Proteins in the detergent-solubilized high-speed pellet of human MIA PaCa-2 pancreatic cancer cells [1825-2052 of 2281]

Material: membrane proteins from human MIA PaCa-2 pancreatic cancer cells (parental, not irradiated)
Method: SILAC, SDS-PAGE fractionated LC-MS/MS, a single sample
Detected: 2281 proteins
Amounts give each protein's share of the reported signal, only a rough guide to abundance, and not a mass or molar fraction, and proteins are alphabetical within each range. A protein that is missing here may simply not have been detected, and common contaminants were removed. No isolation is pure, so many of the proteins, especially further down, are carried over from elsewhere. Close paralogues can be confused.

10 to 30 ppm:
gene	name	annotated_in
AAR2	Protein AAR2 homolog	
ACADSB	Short/branched chain specific acyl-CoA dehydrogenase, mitochondrial	mitochondrion
ACOT13	Acyl-coenzyme A thioesterase 13	cytoplasm and cytosol
ACSL1	Long-chain-fatty-acid--CoA ligase 1	mitochondrion and peroxisome
ACSL4	Long-chain-fatty-acid--CoA ligase 4	mitochondrion and peroxisome
ACTR10	Actin-related protein 10	cytoplasm and cytoskeleton
ACTR1B	Beta-centractin	cytoplasm and cytoskeleton
AK1	Adenylate kinase isoenzyme 1	cytoplasm
ALAD	Delta-aminolevulinic acid dehydratase	cytoplasm and cytosol
ANAPC2	Anaphase-promoting complex subunit 2	
APP	Amyloid-beta precursor protein	cell membrane and membrane
ARL2	ADP-ribosylation factor-like protein 2	mitochondrion and cytoplasm
ARL3	ADP-ribosylation factor-like protein 3	Golgi and cytoplasm
ARL4C	ADP-ribosylation factor-like protein 4C	cell projection and filopodium
ARLN	Sarcoplasmic/endoplasmic reticulum calcium ATPase regulator ARLN	endoplasmic reticulum
ATP6V0A1	V-type proton ATPase 116 kDa subunit a 1	cytoplasmic vesicle and clathrin-coated vesicle membrane
AUH	Methylglutaconyl-CoA hydratase, mitochondrial	mitochondrion
BET1	BET1 homolog	endoplasmic reticulum and Golgi
C19orf53	Leydig cell tumor 10 kDa protein homolog	
C6orf120	UPF0669 protein C6orf120	secreted
CASK	Peripheral plasma membrane protein CASK	nucleus and cytoplasm
CCDC134	Coiled-coil domain-containing protein 134	endoplasmic reticulum and secreted
CCDC90B	Coiled-coil domain-containing protein 90B, mitochondrial	mitochondrion
CD109	CD109 antigen	cell membrane
CFAP58	Cilia- and flagella-associated protein 58	cell projection and cilium
CGGBP1	CGG triplet repeat-binding protein 1	nucleus
CHMP6	Charged multivesicular body protein 6	endomembrane system and endosome membrane
CIAO2B	Cytosolic iron-sulfur assembly component 2B	nucleus and cytoplasm
COMMD10	COMM domain-containing protein 10	cytoplasm and nucleus
COMMD8	COMM domain-containing protein 8	cytoplasm and nucleus
COQ7	NADPH-dependent 3-demethoxyubiquinone 3-hydroxylase, mitochondrial	mitochondrion and nucleus
CWC22	Pre-mRNA-splicing factor CWC22 homolog	nucleus
CYP20A1	Cytochrome P450 20A1	membrane
DCTN4	Dynactin subunit 4	cytoplasm and cytoskeleton
DHRS4/DHRS4L1	Dehydrogenase/reductase SDR family member 4	peroxisome and nucleus
DHRS7B	Dehydrogenase/reductase SDR family member 7B	endoplasmic reticulum
DIMT1	Dimethyladenosine transferase	nucleus and nucleoplasm
DLG1	Disks large homolog 1	cell membrane and basolateral cell membrane
DNAJB6	DnaJ homolog subfamily B member 6	cytoplasm and perinuclear region
DRAP1	Dr1-associated corepressor	nucleus
DSTN	Destrin	
ECSIT	Evolutionarily conserved signaling intermediate in Toll pathway, mitochondrial	cytoplasm and nucleus
ELOC	Elongin-C	nucleus
ELP3	Elongator complex protein 3	cytoplasm and nucleus
EXOC7	Exocyst complex component 7	cytoplasm and cytosol
FAM136A	Protein FAM136A	
FUBP1	Far upstream element-binding protein 1	nucleus
FUNDC2	FUN14 domain-containing protein 2	mitochondrion and nucleus
GATD3	Glutamine amidotransferase-like class 1 domain-containing protein 3, mitochondrial	mitochondrion
GDAP1	Ganglioside-induced differentiation-associated protein 1	mitochondrion and cytoplasm
GGT3P/GGT1/GGTLC2/…	Putative glutathione hydrolase 3 proenzyme	membrane
GHDC	GH3 domain-containing protein	endoplasmic reticulum and nucleus
GOLPH3L	Golgi phosphoprotein 3-like	Golgi
HARS2	Histidine--tRNA ligase, mitochondrial	mitochondrion
HKDC1	Hexokinase HKDC1	cytoplasm and mitochondrion
ITPR3	Inositol 1,4,5-trisphosphate-gated calcium channel ITPR3	endoplasmic reticulum and cytoplasmic vesicle
LRRC40	Leucine-rich repeat-containing protein 40	
LRRFIP1	Leucine-rich repeat flightless-interacting protein 1	nucleus and cytoplasm
LSM2	U6 snRNA-associated Sm-like protein LSm2	nucleus
MAN2A1	Alpha-mannosidase 2	Golgi
MAP4	Microtubule-associated protein 4	cytoplasm and cytoskeleton
MBD3	Methyl-CpG-binding domain protein 3	nucleus and chromosome
MDN1	Midasin	nucleus and nucleolus
MICU1	Calcium uptake protein 1, mitochondrial	mitochondrion
MLST8	Target of rapamycin complex subunit LST8	lysosome and cytoplasm
MOB4	MOB-like protein phocein	cytoplasm and perinuclear region
MON2	Protein MON2 homolog	early endosome membrane
MRPL34	Large ribosomal subunit protein bL34m	mitochondrion
MRPL57	Large ribosomal subunit protein mL63	mitochondrion
MRPS15	Small ribosomal subunit protein uS15m	mitochondrion
MTG1	Mitochondrial ribosome-associated GTPase 1	mitochondrion
NAMPT	Nicotinamide phosphoribosyltransferase	nucleus and cytoplasm
NCS1	Neuronal calcium sensor 1	Golgi and postsynaptic density
NDUFA12	NADH dehydrogenase [ubiquinone] 1 alpha subcomplex subunit 12	mitochondrion
NDUFB5	NADH dehydrogenase [ubiquinone] 1 beta subcomplex subunit 5, mitochondrial	mitochondrion
NDUFS4	NADH dehydrogenase [ubiquinone] iron-sulfur protein 4, mitochondrial	mitochondrion
NHERF1	Na(+)/H(+) exchange regulatory cofactor NHE-RF1	cytoplasm and apical cell membrane
NLE1	Notchless protein homolog 1	nucleus and nucleolus
NMNAT1	Nicotinamide/nicotinic acid mononucleotide adenylyltransferase 1	nucleus
NOL9	Polynucleotide 5'-hydroxyl-kinase NOL9	nucleus and nucleolus
NOM1	Nucleolar MIF4G domain-containing protein 1	nucleus and nucleolus
NRDC	Nardilysin	mitochondrion and cell projection
NSUN5	28S rRNA (cytosine-C(5))-methyltransferase	nucleus and nucleolus
NT5C3A	Cytosolic 5'-nucleotidase 3A	cytoplasm and endoplasmic reticulum
NTPCR	Cancer-related nucleoside-triphosphatase	
NUCB2	Nucleobindin-2	Golgi and membrane
NUF2	Kinetochore protein Nuf2	nucleus and chromosome
NUMA1	Nuclear mitotic apparatus protein 1	nucleus and nucleoplasm
NUP88	Nuclear pore complex protein Nup88	nucleus and nuclear pore complex
P3H3	Prolyl 3-hydroxylase 3	endoplasmic reticulum
P4HA1	Prolyl 4-hydroxylase subunit alpha-1	endoplasmic reticulum
PACSIN3	Protein kinase C and casein kinase substrate in neurons protein 3	cytoplasm and cell membrane
PAFAH1B2	Platelet-activating factor acetylhydrolase IB subunit alpha2	cytoplasm
PARK7	Parkinson disease protein 7	cell membrane and cytoplasm
PARN	Poly(A)-specific ribonuclease PARN	nucleus and cytoplasm
PDF	Peptide deformylase, mitochondrial	mitochondrion
PEX16	Peroxisomal membrane protein PEX16	peroxisome
PIH1D1	PIH1 domain-containing protein 1	nucleus
PIN1	Peptidyl-prolyl cis-trans isomerase NIMA-interacting 1	nucleus and cytoplasm
PLS3	Plastin-3	cytoplasm
POLDIP3	Polymerase delta-interacting protein 3	nucleus and cytoplasm
PPAN	Suppressor of SWI4 1 homolog	nucleus and nucleolus
PPIL1	Peptidyl-prolyl cis-trans isomerase-like 1	nucleus
PTPA	Serine/threonine-protein phosphatase 2A activator	cytoplasm and nucleus
QDPR	Dihydropteridine reductase	
RAB27A	Ras-related protein Rab-27A	membrane and melanosome
RAB5A	Ras-related protein Rab-5A	cell membrane and early endosome membrane
RAB6B	Ras-related protein Rab-6B	Golgi and endoplasmic reticulum
RAD21/RAD21L1	Double-strand-break repair protein rad21 homolog	nucleus and chromosome
REXO4	RNA exonuclease 4	nucleus and nucleolus
RHOA/RHOC	Transforming protein RhoA	cell membrane and cytoplasm
RHOG	Rho-related GTP-binding protein RhoG	cell membrane
RNF20/RNF40	E3 ubiquitin-protein ligase BRE1A	nucleus
RPL26L1	Ribosomal protein uL24-like	
RRAS	Ras-related protein R-Ras	cell membrane
SARS2	Serine--tRNA ligase, mitochondrial	mitochondrion
SH3BGRL3	SH3 domain-binding glutamic acid-rich-like protein 3	cytoplasm and cytosol
SLC7A5	Large neutral amino acids transporter small subunit 1	apical cell membrane and cell membrane
SLTM	SAFB-like transcription modulator	nucleus
SNRPF	Small nuclear ribonucleoprotein F	cytoplasm and cytosol
SPATS2L	SPATS2-like protein	cytoplasm and nucleus
SPC24	Kinetochore protein Spc24	nucleus and chromosome
SRM	Spermidine synthase	
STX16	Syntaxin-16	Golgi and cytoplasm
TBCA	Tubulin-specific chaperone A	cytoplasm and cytoskeleton
TEFM	Transcription elongation factor, mitochondrial	mitochondrion
TIMM21	Mitochondrial import inner membrane translocase subunit Tim21	mitochondrion
TMED7	Transmembrane emp24 domain-containing protein 7	endoplasmic reticulum and Golgi
TMEM126A	Transmembrane protein 126A	mitochondrion
TOR4A	Torsin-4A	membrane
TRMT6	tRNA (adenine(58)-N(1))-methyltransferase non-catalytic subunit TRM6	nucleus
TSFM	Elongation factor Ts, mitochondrial	mitochondrion
TTI2	TELO2-interacting protein 2	
TXNDC12	Thioredoxin domain-containing protein 12	endoplasmic reticulum
UBE2I	SUMO-conjugating enzyme UBC9	nucleus and cytoplasm
UBE2V2/UBE2V1	Ubiquitin-conjugating enzyme E2 variant 2	
UBL4A	Ubiquitin-like protein 4A	cytoplasm and cytosol
UGDH	UDP-glucose 6-dehydrogenase	
UQCC2	Ubiquinol-cytochrome c reductase complex assembly factor 2	mitochondrion
VPS39	Vam6/Vps39-like protein	cytoplasm and lysosome
ZC3H18	Zinc finger CCCH domain-containing protein 18	nucleus

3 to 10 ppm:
gene	protein	annotated_in
AASDHPPT	L-aminoadipate-semialdehyde dehydrogenase-phosphopantetheinyl transferase	cytoplasm and cytosol
ABHD14B	Putative protein-lysine deacylase ABHD14B	cytoplasm and nucleus
ADGRE5/ADGRE2	Adhesion G protein-coupled receptor E5	cell membrane and secreted
ADNP	Activity-dependent neuroprotector homeobox protein	nucleus and chromosome
AIDA	Axin interactor, dorsalization-associated protein	
ALG2	Alpha-1,3/1,6-mannosyltransferase ALG2	endoplasmic reticulum
AP3S1	AP-3 complex subunit sigma-1	Golgi and cytoplasmic vesicle membrane
ARL8B	ADP-ribosylation factor-like protein 8B	late endosome membrane and lysosome
ASDURF	ASNSD1 upstream open reading frame protein	cytoplasm
ASL	Argininosuccinate lyase	
ATG3	Ubiquitin-like-conjugating enzyme ATG3	cytoplasm
B3GALT6	Beta-1,3-galactosyltransferase 6	Golgi
C11orf68	UPF0696 protein C11orf68	
C8orf33	UPF0488 protein C8orf33	
CAMK2G	Calcium/calmodulin-dependent protein kinase type II subunit gamma	sarcoplasmic reticulum membrane
CARD19	Caspase recruitment domain-containing protein 19	nucleus and endoplasmic reticulum
CDK2	Cyclin-dependent kinase 2	cytoplasm and cytoskeleton
CFAP20	Cilia- and flagella-associated protein 20	nucleus and cytoplasm
CMPK1	UMP-CMP kinase	nucleus and cytoplasm
CPOX	Oxygen-dependent coproporphyrinogen-III oxidase, mitochondrial	mitochondrion
CPSF7	Cleavage and polyadenylation specificity factor subunit 7	nucleus and cytoplasm
CYRIB	CYFIP-related Rac1 interactor B	membrane and mitochondrion
DAG1	Dystroglycan 1	secreted and extracellular space
DENND10/DENND10P1	DENN domain-containing protein 10	late endosome
DHX36/DHX57	ATP-dependent DNA/RNA helicase DHX36	nucleus and cytoplasm
DPCD	Protein DPCD	
DUSP3	Dual specificity protein phosphatase 3	nucleus and cytoplasm
FAM234A	Protein FAM234A	membrane
FECH	Ferrochelatase, mitochondrial	mitochondrion
FKBP5	Peptidyl-prolyl cis-trans isomerase FKBP5	cytoplasm and nucleus
FYTTD1	UAP56-interacting factor	nucleus and nucleoplasm
GATAD2A	Transcriptional repressor p66-alpha	nucleus and chromosome
GNS	N-acetylglucosamine-6-sulfatase	lysosome
GOLGA2	Golgin subfamily A member 2	Golgi and endoplasmic reticulum
GOSR1	Golgi SNAP receptor complex member 1	Golgi
GSTP1	Glutathione S-transferase P	cytoplasm and mitochondrion
HDGF	Hepatoma-derived growth factor	nucleus and cytoplasm
HIBCH	3-hydroxyisobutyryl-CoA hydrolase, mitochondrial	mitochondrion
HNRNPH2	Heterogeneous nuclear ribonucleoprotein H2	nucleus and nucleoplasm
IER3IP1	Immediate early response 3-interacting protein 1	endoplasmic reticulum
KRAS	GTPase KRas	cell membrane and endomembrane system
KRI1	Protein KRI1 homolog	
LEMD2	LEM domain-containing protein 2	nucleus and cytoplasm
MAN2B1	Lysosomal alpha-mannosidase	lysosome
MEAK7	MTOR-associated protein MEAK7	membrane and cytoplasm
METTL15	12S rRNA N(4)-cytidine methyltransferase METTL15	mitochondrion
MMGT1	ER membrane protein complex subunit 5	endoplasmic reticulum and Golgi
MMUT	Methylmalonyl-CoA mutase, mitochondrial	mitochondrion and cytoplasm
MRPL42	Large ribosomal subunit protein mL42	mitochondrion
MRPS14	Small ribosomal subunit protein uS14m	mitochondrion
MRPS25	Small ribosomal subunit protein mS25	mitochondrion
MRPS33	Small ribosomal subunit protein mS33	mitochondrion
NAT14	Probable N-acetyltransferase 14	membrane
NME3	Nucleoside diphosphate kinase 3	mitochondrion and cytoplasm
NPC1	NPC intracellular cholesterol transporter 1	late endosome membrane and lysosome
NUDT16	U8 snoRNA-decapping enzyme	nucleus and nucleoplasm
NUP37	Nucleoporin Nup37	chromosome and centromere
PCBD1	Pterin-4-alpha-carbinolamine dehydratase	cytoplasm and nucleus
PELO	Protein pelota homolog	cytoplasm
PFN2	Profilin-2	cytoplasm and cytoskeleton
PGLS	6-phosphogluconolactonase	cytoplasm
PIN4	Peptidyl-prolyl cis-trans isomerase NIMA-interacting 4	nucleus and nucleolus
PITPNB	Phosphatidylinositol transfer protein beta isoform	Golgi and endoplasmic reticulum
POLD1	DNA polymerase delta catalytic subunit	nucleus
POLR2J3/POLR2J2/POLR2J	DNA-directed RNA polymerase II subunit RPB11-b2	nucleus
PSPH	Phosphoserine phosphatase	cytoplasm and cytosol
QPCTL	Glutaminyl-peptide cyclotransferase-like protein	Golgi
RAB43	Ras-related protein Rab-43	cytoplasmic vesicle and phagosome
RAB8A	Ras-related protein Rab-8A	cell membrane and Golgi
RBM42	RNA-binding protein 42	nucleus and cytoplasm
RNF213	E3 ubiquitin-protein ligase RNF213	cytoplasm and cytosol
SCCPDH	Saccharopine dehydrogenase-like oxidoreductase	
SH3GL1	Endophilin-A2	cytoplasm and early endosome membrane
SMIM12	Small integral membrane protein 12	membrane
SPAG9	C-Jun-amino-terminal kinase-interacting protein 4	cytoplasm and perinuclear region
SPC25	Kinetochore protein Spc25	nucleus and chromosome
SUMF2	Inactive C-alpha-formylglycine-generating enzyme 2	endoplasmic reticulum
TBCB	Tubulin-folding cofactor B	cytoplasm and cytoskeleton
TIPRL	TIP41-like protein	cytoplasm
TMEM192	Transmembrane protein 192	lysosome and late endosome
TOR2A	Torsin-2A	endoplasmic reticulum
TRIR	Telomerase RNA component interacting RNase	
UBE2D3/UBE2D2	Ubiquitin-conjugating enzyme E2 D3	cell membrane and endosome membrane
UBE2E1/UBE2E2/UBE2E3	Ubiquitin-conjugating enzyme E2 E1	nucleus
URB2	Unhealthy ribosome biogenesis protein 2 homolog	nucleus and nucleolus
VPS28	Vacuolar protein sorting-associated protein 28 homolog	cell membrane and late endosome membrane
YEATS4	YEATS domain-containing protein 4	nucleus